CD2 antigen cytoplasmic tail-binding protein 2 (CD2BP2) in Sus scrofa [A0A480SNH9]

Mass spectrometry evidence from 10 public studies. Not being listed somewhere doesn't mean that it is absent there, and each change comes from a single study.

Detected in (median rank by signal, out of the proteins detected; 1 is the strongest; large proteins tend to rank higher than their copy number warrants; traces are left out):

* granulosa cells  rank 1000 of 4300 (1 study)
* longissimus dorsi muscle  rank 1300 of 5100 (1 study)
* pancreatic ductal organoids  rank 2100 of 8300 (1 study)
* pancreas  rank 2300 of 6500 (2 studies, 2200 to 2300)
* distal colon  rank 2000 of 3200 (1 study)
* ileum  rank 2100 of 3300 (1 study)
* endometrium  rank 2800 of 5100 (1 study)
* lung  rank 2700 of 4600 (1 study)
* liver  rank 3000 of 5600 (1 study)
* left ventricle  rank 3100 of 5000 (1 study)
* right ventricle  rank 3200 of 5000 (1 study)
* right atrium  rank 3400 of 5200 (1 study)
* left atrium  rank 3500 of 5200 (1 study)

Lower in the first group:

* longissimus dorsi muscle of large-body Lijiang pigs | 6 months vs 0 months old, large-body Lijiang pigs | 2.2x (n=3)